**Gm2a (Ganglioside GM2 activator), Mus musculus (entries 1 to 187 of 374)**

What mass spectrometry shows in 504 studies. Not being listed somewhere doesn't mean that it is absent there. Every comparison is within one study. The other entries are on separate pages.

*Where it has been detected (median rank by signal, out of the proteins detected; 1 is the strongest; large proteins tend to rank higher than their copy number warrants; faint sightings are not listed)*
mast cells [rank 33 of 6600 (1 study)]
hematopoietic progenitor cells [rank 41 of 6600 (1 study)]
kidney tubules [rank 83 of 6100 (2 studies)]
cerebrospinal fluid [rank 45 of 1100 (7 studies, 33 to 160)]
urine [rank 36 of 500 (8 studies, middle half 30 to 60)]
Hoxb8 progenitor cells [rank 160 of 4800 (1 study)]
MutuDC cells [rank 220 of 6400 (1 study)]
γδT17 cells [rank 240 of 6100 (1 study)]
splenic red pulp macrophages [rank 300 of 6400 (1 study)]
saliva [rank 220 of 2700 (1 study)]
Hoxb8-derived neutrophils [rank 270 of 3900 (1 study)]
peritoneal mast cells [rank 310 of 4700 (1 study)]
seminal vesicle fluid [rank 110 of 530 (2 studies, 53 to 160)]
blood basophils [rank 290 of 3700 (1 study)]
EpH4 cells [rank 220 of 1800 (1 study)]
preosteoclasts [rank 400 of 5600 (1 study)]
blastocyst [rank 370 of 4200 (5 studies, 230 to 600)]
Renca cells [rank 180 of 920 (1 study)]
macrophages [rank 480 of 5500 (2 studies, 420 to 540)]
ascites [rank 250 of 1500 (2 studies, 240 to 260)]
cortical cultures [rank 430 of 4200 (1 study)]
hepatocytes [rank 570 of 6600 (3 studies, 560 to 4200)]
renal proximal tubule cells [rank 320 of 2000 (1 study)]
cultured microglia [rank 600 of 7000 (1 study)]
gonadal white adipocytes [rank 620 of 7600 (1 study)]
Hoxb8-FL cells [rank 370 of 2600 (1 study)]
bone marrow-derived dendritic cells [rank 420 of 2900 (2 studies, 290 to 540)]
embryo [rank 580 of 5700 (1 study)]
forearm bone [rank 640 of 6400 (1 study)]
pelvis [rank 620 of 6100 (1 study)]
kidney [rank 580 of 5100 (27 studies, middle half 340 to 730)]
spinal cord stem cell cultures [rank 570 of 4900 (1 study)]
sperm [rank 570 of 4200 (3 studies, 480 to 1200)]
cortical cultures (Mus musculus with Human alphaherpesvirus 1) [rank 570 of 4100 (1 study)]
bone marrow-derived macrophages [rank 540 of 3600 (13 studies, middle half 320 to 1100)]
cytotoxic T cells [rank 760 of 6600 (5 studies, 540 to 1600)]
paw skin [rank 820 of 6900 (2 studies, 790 to 850)]
testis [rank 730 of 5200 (9 studies, middle half 610 to 1100)]
amniotic fluid [rank 240 of 530 (1 study)]
neural stem cells [rank 660 of 4000 (3 studies, 450 to 5500)]
liver sinusoidal endothelial cells [rank 860 of 6500 (1 study)]
femur [rank 650 of 3700 (2 studies, 580 to 730)]
reprogrammed hepatocytes [rank 680 of 3800 (1 study)]
preMegE bone marrow progenitors [rank 710 of 4200 (1 study)]
calvaria [rank 790 of 4600 (1 study)]
cortex [rank 960 of 6700 (1 study)]
bone marrow-derived macrophages (Mus musculus with Mycobacterium avium) [rank 540 of 2100 (1 study)]
orthotopic ovarian tumor [rank 360 of 930 (1 study)]
bone marrow-derived dendritic cells (Mus musculus with Murine coronavirus) [rank 600 of 2600 (1 study)]
alveolar macrophages [rank 760 of 4000 (1 study)]
bronchoalveolar lavage fluid [rank 520 of 1900 (2 studies, 290 to 760)]
osteoclasts [rank 720 of 3400 (1 study)]
peritoneal macrophages [rank 1100 of 6800 (1 study)]
immortalized bone marrow-derived macrophages [rank 760 of 3500 (3 studies, 560 to 1500)]
T cells [rank 920 of 5100 (4 studies, 570 to 2900)]
monocytic MDSCs [rank 560 of 1900 (1 study)]
activated splenocytes [rank 920 of 5000 (1 study)]
intestine [rank 1100 of 7600 (3 studies, 37 to 2700)]
suprachiasmatic nucleus [rank 510 of 1500 (1 study)]
CD8+ T cells [rank 1100 of 6500 (12 studies, middle half 840 to 1800)]
spinal cord neural stem cells [rank 990 of 5400 (1 study)]
bone marrow [rank 1100 of 6200 (3 studies, 780 to 2600)]
ovary [rank 1100 of 6900 (2 studies, 840 to 1400)]
LSK hematopoietic stem and progenitor cells [rank 540 of 1500 (1 study)]
fetal liver HSPCs [rank 850 of 3800 (1 study)]
gonadal adipose tissue [rank 1100 of 6400 (1 study)]
kidney (Mus musculus with Mouse kidney parvovirus) [rank 640 of 2100 (1 study)]
mixed forebrain culture [rank 810 of 3300 (1 study)]
morula [rank 920 of 4300 (2 studies, 570 to 1300)]
hippocampal neurons [rank 1200 of 7300 (2 studies, 280 to 2200)]
LM3 cells [rank 1100 of 5800 (1 study)]
cortical neurons [rank 1100 of 5500 (7 studies, 560 to 2800)]
spinal cord macrophages [rank 1300 of 8400 (1 study)]
BV-2 cells [rank 1100 of 5300 (2 studies, 930 to 1200)]
intestinal dendritic cells [rank 360 of 580 (1 study)]
sciatic nerve [rank 1200 of 6700 (4 studies, 1100 to 1500)]
blood plasma [rank 570 of 1400 (3 studies, 540 to 720)]
bone marrow monocytes [rank 970 of 4100 (1 study)]
epididymal white adipose tissue [rank 1100 of 4800 (5 studies, 420 to 1800)]
lineage-negative bone marrow cells [rank 1000 of 4000 (1 study)]
tendon [rank 970 of 3600 (1 study)]
subcutaneous white adipose tissue [rank 1300 of 6100 (3 studies, 1100 to 1700)]
skin fibroblasts [rank 1200 of 5400 (1 study)]
glomerulus [rank 1000 of 4200 (5 studies, 100 to 2800)]
ear dermis [rank 720 of 2000 (1 study)]
Hoxb8-derived macrophages [rank 1200 of 5100 (2 studies, 820 to 1500)]
Th17 cells [rank 1100 of 4600 (2 studies, 1000 to 1200)]
adipose tissue [rank 1300 of 6500 (1 study)]
skin [rank 1200 of 5500 (2 studies, 1100 to 1300)]
granulosa cells [rank 940 of 3200 (1 study)]
KPK cells [rank 1000 of 3700 (1 study)]
kidney cortex [rank 700 of 1700 (2 studies, 430 to 970)]
preCFU-E bone marrow progenitors [rank 1100 of 4400 (1 study)]
spleen T cells [rank 980 of 3300 (1 study)]
forepaw [rank 1000 of 3500 (1 study)]
feces (microbial community with Mus musculus) [rank 470 of 750 (1 study)]
small intestine [rank 1400 of 6900 (1 study)]
3T3-L1 adipocytes [rank 820 of 2200 (1 study)]
back skin dermis [rank 760 of 1900 (1 study)]
astrocytes [rank 1500 of 6800 (2 studies, 1200 to 1700)]
peritoneal exudate cells [rank 1200 of 4700 (1 study)]
skeletal muscle [rank 1500 of 6500 (3 studies, 1300 to 4400)]
microglia [rank 1400 of 6000 (9 studies, middle half 1300 to 1800)]
back skin [rank 1100 of 3600 (1 study)]
cultured hippocampal neurons [rank 1300 of 4400 (1 study)]
spleen [rank 1500 of 6300 (12 studies, middle half 930 to 1900)]
CD4+ T cells [rank 1500 of 6100 (9 studies, middle half 840 to 1700)]
small cell lung cancer cells [rank 1500 of 5700 (1 study)]
T-cell blasts [rank 1300 of 4100 (1 study)]
visceral adipose tissue [rank 1700 of 6300 (2 studies, 780 to 2500)]
activated T cells [rank 1000 of 2300 (1 study)]
thymus [rank 1900 of 7800 (3 studies, 1300 to 2000)]
liver [rank 1500 of 5000 (74 studies, middle half 1200 to 1900)]
lung neutrophils [rank 1300 of 3800 (1 study)]
sublingual gland [rank 1400 of 3900 (1 study)]
AML12 cells [rank 1700 of 5800 (2 studies, 1200 to 2200)]
primary hepatocytes [rank 1600 of 4900 (2 studies, 850 to 2300)]
kidney glomerulus [rank 2100 of 8800 (1 study)]
marginal zone B cells [rank 1600 of 4900 (1 study)]
splenic marginal zone B cells [rank 1600 of 4900 (1 study)]
pancreatic cancer organoids [rank 1700 of 5100 (1 study)]
neuroblastoma tumor [rank 2100 of 8200 (2 studies, 1900 to 2400)]
AML cells [rank 1800 of 5600 (1 study)]
cortico-hippocampal neurons [rank 1500 of 3800 (1 study)]
dorsal root ganglion [rank 2200 of 7900 (3 studies, 2000 to 2400)]
aorta [rank 1700 of 4800 (1 study)]
lung [rank 2000 of 6300 (15 studies, middle half 1400 to 2600)]
naive CD4+ T cells [rank 1200 of 2300 (2 studies, 840 to 1600)]
cortical astrocytes [rank 1600 of 3900 (2 studies, 560 to 2600)]
8-cell embryo [rank 1600 of 3900 (2 studies, 1300 to 1900)]
pre-B cells [rank 1400 of 3000 (2 studies, 1400 to 1500)]
cardiac outflow tract [rank 2000 of 6200 (1 study)]
CGR8 cells [rank 2000 of 6000 (1 study)]
cerebellum [rank 2100 of 6900 (3 studies, 2000 to 2500)]
embryonic fibroblasts [rank 2100 of 6500 (16 studies, middle half 1600 to 3100)]
leukemia stem cells [rank 2100 of 6100 (2 studies, 1400 to 2700)]
blood progenitor cells [rank 2400 of 8300 (1 study)]
forebrain [rank 2300 of 7600 (1 study)]
lung fibroblasts [rank 2300 of 7100 (1 study)]
cortical GFP-negative cells [rank 1700 of 3900 (2 studies, 1500 to 1900)]
RAW264.7 cells [rank 1900 of 5100 (4 studies, 85 to 2600)]
Th2 cells [rank 2300 of 7200 (2 studies, 1500 to 3200)]
round spermatids [rank 2200 of 6100 (2 studies, 1800 to 2500)]
C2C12 myotubes [rank 1900 of 4700 (2 studies, 1300 to 2500)]
colon [rank 2400 of 7500 (5 studies, 1700 to 4500)]
pericytes [rank 2000 of 5000 (1 study)]
bone marrow pro/pre-B cells [rank 1800 of 4200 (1 study)]
bone marrow neutrophils [rank 1700 of 3700 (2 studies, 1600 to 1900)]
spermatocytes [rank 2400 of 7000 (1 study)]
pancreatic ductal adenocarcinoma xenograft (Homo sapiens with Mus musculus) [rank 1500 of 2800 (1 study)]
calvarial osteoblasts [rank 2000 of 4800 (1 study)]
spleen B cells [rank 2200 of 5900 (2 studies, 2100 to 2300)]
jejunum [rank 2500 of 7600 (2 studies, 1100 to 4000)]
synovial fluid [rank 1300 of 2000 (1 study)]
abscess interface (Mus musculus with Staphylococcus aureus) [rank 1400 of 2200 (1 study)]
kidney abscess (Mus musculus with Staphylococcus aureus) [rank 1400 of 2100 (1 study)]
embryonic cerebral cortex [rank 2400 of 6200 (2 studies, 2000 to 2700)]
pancreatic islets [rank 2400 of 5900 (3 studies, 1600 to 2500)]
immortalized macrophages [rank 1800 of 3400 (2 studies, 1000 to 2600)]
B cells [rank 2500 of 6000 (3 studies, 1400 to 2800)]
embryonic stem cells [rank 2400 of 5600 (7 studies, 1200 to 2800)]
muscle-tendon junction [rank 1900 of 3400 (1 study)]
B16 cells [rank 2400 of 5600 (1 study)]
subcutaneous adipose tissue [rank 2600 of 6200 (2 studies, 2100 to 3000)]
MEF cells [rank 2300 of 5100 (1 study)]
brown adipose tissue [rank 2200 of 4700 (7 studies, 1600 to 4500)]
KP-1 cells [rank 2000 of 3600 (1 study)]
RAW264.7 cells (Mus musculus with Streptococcus suis) [rank 1800 of 2800 (1 study)]
mammary xenograft tumor (Homo sapiens with Mus musculus) [rank 3000 of 8100 (1 study)]
GT1-7 cells [rank 2200 of 4200 (1 study)]
retina [rank 3000 of 7700 (1 study)]
lymph node T cells [rank 2900 of 7000 (1 study)]
NCU10K cells [rank 2100 of 3600 (1 study)]
colon epithelial cells [rank 2400 of 4700 (3 studies, 1800 to 3000)]
IMG microglial cells [rank 3100 of 7700 (2 studies, 2300 to 3900)]
fibroblasts [rank 3200 of 7900 (1 study)]
Y1 cells [rank 2100 of 3400 (1 study)]
submandibular gland [rank 2300 of 3900 (1 study)]
cerebral cortex [rank 3100 of 6800 (7 studies, 1500 to 4200)]
cancer-associated fibroblasts [rank 2800 of 5500 (1 study)]
C2C12 cells [rank 3200 of 7200 (1 study)]
spermatogonia [rank 3200 of 7300 (1 study)]
prefrontal cortex [rank 3100 of 6200 (3 studies, 2700 to 3600)]
pancreatic cancer cells [rank 3400 of 7100 (1 study)]
primary myoblasts [rank 3100 of 6000 (1 study)]
brainstem [rank 2900 of 5000 (2 studies, 2100 to 3600)]
mIMCD3 cells [rank 3000 of 5400 (1 study)]